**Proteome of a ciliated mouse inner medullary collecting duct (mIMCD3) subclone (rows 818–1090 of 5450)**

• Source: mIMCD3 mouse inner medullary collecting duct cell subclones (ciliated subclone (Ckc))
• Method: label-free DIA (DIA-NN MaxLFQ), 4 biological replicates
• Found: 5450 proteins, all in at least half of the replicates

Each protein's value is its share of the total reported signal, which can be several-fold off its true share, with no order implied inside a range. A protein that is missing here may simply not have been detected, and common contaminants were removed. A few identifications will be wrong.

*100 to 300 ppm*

| Gene | Description |
| --- | --- |
| Aacs | Acetoacetyl-CoA synthetase |
| Abhd11 | sn-1-specific diacylglycerol lipase ABHD11 |
| Acadsb | Short/branched chain specific acyl-CoA dehydrogenase, mitochondrial |
| Acat1 | Acetyl-CoA acetyltransferase, mitochondrial |
| Acat2 | Acetyl-CoA acetyltransferase, cytosolic |
| Acin1 | Apoptotic chromatin condensation inducer in the nucleus |
| Acot7 | Cytosolic acyl coenzyme A thioester hydrolase |
| Acot9 | Acyl-coenzyme A thioesterase 9, mitochondrial |
| Acp6 | Lysophosphatidic acid phosphatase type 6 |
| Actr2 | Actin-related protein 2 |
| Add3 | Gamma-adducin |
| Adgrg1 | Adhesion G-protein coupled receptor G1 |
| Afdn | Afadin |
| Agps | Alkyldihydroxyacetonephosphate synthase, peroxisomal |
| Ahsa1 | Activator of 90 kDa heat shock protein ATPase homolog 1 |
| Aifm1 | Apoptosis-inducing factor 1, mitochondrial |
| Aimp1 | Aminoacyl tRNA synthase complex-interacting multifunctional protein 1 |
| Aimp2 | Aminoacyl tRNA synthase complex-interacting multifunctional protein 2 |
| Akr1b8 | Aldose reductase-related protein 2 |
| Aldh9a1 | 4-trimethylaminobutyraldehyde dehydrogenase |
| Anp32b | Acidic leucine-rich nuclear phosphoprotein 32 family member B |
| Anxa6 | Annexin A6 |
| Ap2m1 | AP-2 complex subunit mu |
| App | Amyloid-beta precursor protein |
| Arf4 | ADP-ribosylation factor 4 |
| Arglu1 | Arginine and glutamate-rich protein 1 |
| Armc10 | Armadillo repeat-containing protein 10 |
| Asl | Argininosuccinate lyase |
| Atp1b1 | Sodium/potassium-transporting ATPase subunit beta-1 |
| Atp6v1b2 | V-type proton ATPase subunit B, brain isoform |
| B2m | Beta-2-microglobulin |
| Bcat2 | Branched-chain-amino-acid aminotransferase, mitochondrial |
| Bola1 | BolA-like protein 1 |
| Bop1 | Ribosome biogenesis protein BOP1 |
| Brix1 | Ribosome biogenesis protein BRX1 homolog |
| Bzw1 | eIF5-mimic protein 2 |
| Cap1 | Adenylyl cyclase-associated protein 1 |
| Capn2 | Calpain-2 catalytic subunit |
| Casp3 | Caspase-3 |
| Ccn2 | CCN family member 2 |
| Cd2ap | CD2-associated protein |
| Cdc5l | Cell division cycle 5-like protein |
| Cdv3 | Protein CDV3 |
| Cfap36 | Cilia- and flagella-associated protein 36 |
| Cherp | Calcium homeostasis endoplasmic reticulum protein |
| Col18a1 | Collagen alpha-1(XVIII) chain |
| Comt | Catechol O-methyltransferase |
| Copa | Coatomer subunit alpha |
| Copb1 | Coatomer subunit beta |
| Cops6 | COP9 signalosome complex subunit 6 |
| Cox7c | Cytochrome c oxidase subunit 7C, mitochondrial |
| Cpox | Oxygen-dependent coproporphyrinogen-III oxidase, mitochondrial |
| Cpsf3 | Cleavage and polyadenylation specificity factor subunit 3 |
| Cryz | Quinone oxidoreductase |
| Csde1 | Cold shock domain-containing protein E1 |
| Csnk2a2 | Casein kinase II subunit alpha' |
| Ctbp2 | C-terminal-binding protein 2 |
| Ctnnbl1 | Beta-catenin-like protein 1 |
| Ctsc | Dipeptidyl peptidase 1 |
| Ctsz | Cathepsin Z |
| Cyc1 | Cytochrome c1, heme protein, mitochondrial |
| Cycs | Cytochrome c, somatic |
| Ddx19a | ATP-dependent RNA helicase DDX19A |
| Ddx27 | Probable ATP-dependent RNA helicase DDX27 |
| Ddx46 | Probable ATP-dependent RNA helicase DDX46 |
| Decr1 | 2,4-dienoyl-CoA reductase [(3E)-enoyl-CoA-producing], mitochondrial |
| Dhrs1 | Dehydrogenase/reductase SDR family member 1 |
| Dhrs4 | Dehydrogenase/reductase SDR family member 4 |
| Dlat | Dihydrolipoyllysine-residue acetyltransferase component of pyruvate dehydrogenase complex, mitochondrial |
| Dnaja3 | DnaJ homolog subfamily A member 3, mitochondrial |
| Dnajc10 | DnaJ homolog subfamily C member 10 |
| Dnm1l | Dynamin-1-like protein |
| Dnm2 | Dynamin-2 |
| Drap1 | Dr1-associated corepressor |
| Dsp | Desmoplakin |
| Dync1h1 | Cytoplasmic dynein 1 heavy chain 1 |
| Dynlrb1 | Dynein light chain roadblock-type 1 |
| Echdc2 | Enoyl-CoA hydratase domain-containing protein 2, mitochondrial |
| Edc4 | Enhancer of mRNA-decapping protein 4 |
| Eef1e1 | Eukaryotic translation elongation factor 1 epsilon-1 |
| Egfr | Epidermal growth factor receptor |
| Ehd1 | EH domain-containing protein 1 |
| Eif1a | Eukaryotic translation initiation factor 1A |
| Eif3k | Eukaryotic translation initiation factor 3 subunit K |
| Eif5a | Eukaryotic translation initiation factor 5A-1 |
| Epb41l3 | Band 4.1-like protein 3 |
| Epcam | Epithelial cell adhesion molecule |
| Erlin2 | Erlin-2 |
| Esd | S-formylglutathione hydrolase |
| Exosc8 | Exosome complex component RRP43 |
| F11r | Junctional adhesion molecule A |
| Fam3c | Protein FAM3C |
| Farsa | Phenylalanine--tRNA ligase alpha subunit |
| Farsb | Phenylalanine--tRNA ligase beta subunit |
| Fbxo22 | F-box only protein 22 |
| Fen1 | Flap endonuclease 1 |
| Fip1l1 | Pre-mRNA 3'-end-processing factor FIP1 |
| Fkbp3 | Peptidyl-prolyl cis-trans isomerase FKBP3 |
| Galk1 | Galactokinase |
| Gar1 | H/ACA ribonucleoprotein complex subunit 1 |
| Gatd3 | Glutamine amidotransferase-like class 1 domain-containing protein 3, mitochondrial |
| Gcn1 | Stalled ribosome sensor GCN1 |
| Glo1 | Lactoylglutathione lyase |
| Gnas | Guanine nucleotide-binding protein G(s) subunit alpha isoforms short |
| Gng5 | Guanine nucleotide-binding protein G(I)/G(S)/G(O) subunit gamma-5 |
| Gpd2 | Glycerol-3-phosphate dehydrogenase, mitochondrial |
| Gprc5a | Retinoic acid-induced protein 3 |
| Gsk3b | Glycogen synthase kinase-3 beta |
| Hcfc1 | Host cell factor 1 |
| Hdgfl2 | Hepatoma-derived growth factor-related protein 2 |
| Hmgcs1 | Hydroxymethylglutaryl-CoA synthase, cytoplasmic |
| Hspa4l | Heat shock 70 kDa protein 4L |
| Hspg2 | Basement membrane-specific heparan sulfate proteoglycan core protein |
| Idh3g | Isocitrate dehydrogenase [NAD] subunit gamma 1, mitochondrial |
| Igf2r | Cation-independent mannose-6-phosphate receptor |
| Ilf3 | Interleukin enhancer-binding factor 3 |
| Klc2 | Kinesin light chain 2 |
| Kpna3 | Importin subunit alpha-4 |
| Lamb1 | Laminin subunit beta-1 |
| Larp4 | La-related protein 4 |
| Larp7 | La-related protein 7 |
| Lars1 | Leucine--tRNA ligase, cytoplasmic |
| Lman2 | Vesicular integral-membrane protein VIP36 |
| Lpp | Lipoma-preferred partner homolog |
| Lrpap1 | Alpha-2-macroglobulin receptor-associated protein |
| Lrrc59 | Leucine-rich repeat-containing protein 59 |
| Lsm12 | Protein LSM12 |
| Lsm2 | U6 snRNA-associated Sm-like protein LSm2 |
| Lsm6 | U6 snRNA-associated Sm-like protein LSm6 |
| Lypla1 | Acyl-protein thioesterase 1 |
| Macroh2a2 | Core histone macro-H2A.2 |
| Map2k2 | Dual specificity mitogen-activated protein kinase kinase 2 |
| Mat2a | S-adenosylmethionine synthase isoform type-2 |
| Mbnl1 | Muscleblind-like protein 1 |
| Mcam | Cell surface glycoprotein MUC18 |
| Metap1 | Methionine aminopeptidase 1 |
| Mmut | Methylmalonyl-CoA mutase, mitochondrial |
| Mob4 | MOB-like protein phocein |
| Mrpl17 | Large ribosomal subunit protein bL17m |
| Mrpl21 | Large ribosomal subunit protein bL21m |
| Mrpl37 | Large ribosomal subunit protein mL37 |
| Mrpl43 | Large ribosomal subunit protein mL43 |
| Mrpl49 | Large ribosomal subunit protein mL49 |
| Mrps18b | Small ribosomal subunit protein mS40 |
| Mrps26 | Small ribosomal subunit protein mS26 |
| Mrps28 | Small ribosomal subunit protein bS1m |
| Msh6 | DNA mismatch repair protein Msh6 |
| Mta2 | Metastasis-associated protein MTA2 |
| Mtap | S-methyl-5'-thioadenosine phosphorylase |
| Mthfd2 | Bifunctional methylenetetrahydrofolate dehydrogenase/cyclohydrolase, mitochondrial |
| Myg1 | MYG1 exonuclease |
| Myh14 | Myosin-14 |
| Myo1b | Unconventional myosin-Ib |
| Naa10 | N-alpha-acetyltransferase 10 |
| Naa50 | N-alpha-acetyltransferase 50 |
| Nap1l4 | Nucleosome assembly protein 1-like 4 |
| Naxe | NAD(P)H-hydrate epimerase |
| Ndufs1 | NADH-ubiquinone oxidoreductase 75 kDa subunit, mitochondrial |
| Ndufs3 | NADH dehydrogenase [ubiquinone] iron-sulfur protein 3, mitochondrial |
| Ndufv1 | NADH dehydrogenase [ubiquinone] flavoprotein 1, mitochondrial |
| Nedd4 | E3 ubiquitin-protein ligase NEDD4 |
| Nenf | Neudesin |
| Nfkb1 | Nuclear factor NF-kappa-B p105 subunit |
| Niban2 | Protein Niban 2 |
| Nifk | MKI67 FHA domain-interacting nucleolar phosphoprotein |
| Nmt1 | Glycylpeptide N-tetradecanoyltransferase 1 |
| Nop10 | H/ACA ribonucleoprotein complex subunit 3 |
| Nop56 | Nucleolar protein 56 |
| Npepps | Puromycin-sensitive aminopeptidase |
| Nsf | Vesicle-fusing ATPase |
| Nucks1 | Nuclear ubiquitous casein and cyclin-dependent kinase substrate 1 |
| Nudt5 | ADP-sugar pyrophosphatase |
| Nup107 | Nuclear pore complex protein Nup107 |
| Nup50 | Nuclear pore complex protein Nup50 |
| Nup62 | Nuclear pore glycoprotein p62 |
| Nup98 | Nuclear pore complex protein Nup98-Nup96 |
| Nxt1 | NTF2-related export protein 1 |
| Opa1 | Dynamin-like GTPase OPA1, mitochondrial |
| Pacsin2 | Protein kinase C and casein kinase substrate in neurons protein 2 |
| Pam16 | Mitochondrial import inner membrane translocase subunit TIM16 |
| Park7 | Parkinson disease protein 7 homolog |
| Pcnp | PEST proteolytic signal-containing nuclear protein |
| Pdap1 | 28 kDa heat- and acid-stable phosphoprotein |
| Pdhx | Pyruvate dehydrogenase protein X component, mitochondrial |
| Pdlim7 | PDZ and LIM domain protein 7 |
| Pfas | Phosphoribosylformylglycinamidine synthase |
| Pgls | 6-phosphogluconolactonase |
| Plxnb2 | Plexin-B2 |
| Polr2i | DNA-directed RNA polymerase II subunit RPB9 |
| Polr2l | DNA-directed RNA polymerases I, II, and III subunit RPABC5 |
| Por | NADPH--cytochrome P450 reductase |
| Ppih | Peptidyl-prolyl cis-trans isomerase H |
| Ppp3ca | Protein phosphatase 3 catalytic subunit alpha |
| Prep | Prolyl endopeptidase |
| Prpf38a | Pre-mRNA-splicing factor 38A |
| Prpf8 | Pre-mRNA-processing-splicing factor 8 |
| Psip1 | PC4 and SFRS1-interacting protein |
| Psmb3 | Proteasome subunit beta type-3 |
| Psmc6 | 26S proteasome regulatory subunit 10B |
| Psmd12 | 26S proteasome non-ATPase regulatory subunit 12 |
| Psmd6 | 26S proteasome non-ATPase regulatory subunit 6 |
| Psmd7 | 26S proteasome non-ATPase regulatory subunit 7 |
| Ptbp2 | Polypyrimidine tract-binding protein 2 |
| Ptbp3 | Polypyrimidine tract-binding protein 3 |
| Ptpn13 | Tyrosine-protein phosphatase non-receptor type 13 |
| Pum1 | Pumilio homolog 1 |
| Pycr3 | Pyrroline-5-carboxylate reductase 3 |
| Pygb | Glycogen phosphorylase, brain form |
| Rab14 | Ras-related protein Rab-14 |
| Rab18 | Ras-related protein Rab-18 |
| Rab35 | Ras-related protein Rab-35 |
| Rad23b | UV excision repair protein RAD23 homolog B |
| Rbm10 | RNA-binding protein 10 |
| Rbm25 | RNA-binding protein 25 |
| Rcn2 | Reticulocalbin-2 |
| Rfc3 | Replication factor C subunit 3 |
| Rfc5 | Replication factor C subunit 5 |
| Rnf2 | E3 ubiquitin-protein ligase RING2 |
| Rpa2 | Replication protein A 32 kDa subunit |
| Rps14 | Small ribosomal subunit protein uS11 |
| Rrp1 | Ribosomal RNA processing protein 1 homolog A |
| Rrp1b | Ribosomal RNA processing protein 1 homolog B |
| Rsl1d1 | Ribosomal L1 domain-containing protein 1 |
| Samhd1 | Deoxynucleoside triphosphate triphosphohydrolase SAMHD1 |
| Samm50 | Sorting and assembly machinery component 50 homolog |
| Scamp3 | Secretory carrier-associated membrane protein 3 |
| Scp2 | Sterol carrier protein 2 |
| Scpep1 | Retinoid-inducible serine carboxypeptidase |
| Sec13 | Protein SEC13 homolog |
| Sec23b | Protein transport protein Sec23B |
| Septin7 | Septin-7 |
| Septin9 | Septin-9 |
| Sf3a1 | Splicing factor 3A subunit 1 |
| Sh3bgrl3 | SH3 domain-binding glutamic acid-rich-like protein 3 |
| Shmt1 | Serine hydroxymethyltransferase, cytosolic |
| Slc25a13 | Electrogenic aspartate/glutamate antiporter SLC25A13, mitochondrial |
| Smc2 | Structural maintenance of chromosomes protein 2 |
| Smtn | Smoothelin |
| Snap23 | Synaptosomal-associated protein 23 |
| Snrpc | U1 small nuclear ribonucleoprotein C |
| Snx27 | Sorting nexin-27 |
| Srp9 | Signal recognition particle 9 kDa protein |
| Srpk1 | SRSF protein kinase 1 |
| Ssb | Lupus La protein homolog |
| Suclg2 | Succinate--CoA ligase [GDP-forming] subunit beta, mitochondrial |
| Surf4 | Surfeit locus protein 4 |
| Syncrip | Heterogeneous nuclear ribonucleoprotein Q |
| Taldo1 | Transaldolase |
| Tars2 | Threonine--tRNA ligase, mitochondrial |
| Tcea1 | Transcription elongation factor A protein 1 |
| Tfrc | Transferrin receptor protein 1 |
| Thop1 | Thimet oligopeptidase |
| Thrap3 | Thyroid hormone receptor-associated protein 3 |
| Tln1 | Talin-1 |
| Tmed10 | Transmembrane emp24 domain-containing protein 10 |
| Tomm70 | Mitochondrial import receptor subunit TOM70 |
| Tp53bp1 | TP53-binding protein 1 |
| Tra2b | Transformer-2 protein homolog beta |
| Tubb2b | Tubulin beta-2B chain |
| Ube2k | Ubiquitin-conjugating enzyme E2 K |
| Ube2z | Ubiquitin-conjugating enzyme E2 Z |
| Ubl4a | Ubiquitin-like protein 4A |
| Ubtf | Nucleolar transcription factor 1 |
| Ufm1 | Ubiquitin-fold modifier 1 |
| Uqcr10 | Cytochrome b-c1 complex subunit 9 |
| Uqcrfs1 | Cytochrome b-c1 complex subunit Rieske, mitochondrial |
| Uqcrh | Cytochrome b-c1 complex subunit 6, mitochondrial |
| Vps35 | Vacuolar protein sorting-associated protein 35 |
| Vta1 | Vacuolar protein sorting-associated protein VTA1 homolog |
| Xpnpep1 | Xaa-Pro aminopeptidase 1 |
| Ythdf3 | YTH domain-containing family protein 3 |
| Znhit6 | Box C/D snoRNA protein 1 |
| Zyx | Zyxin |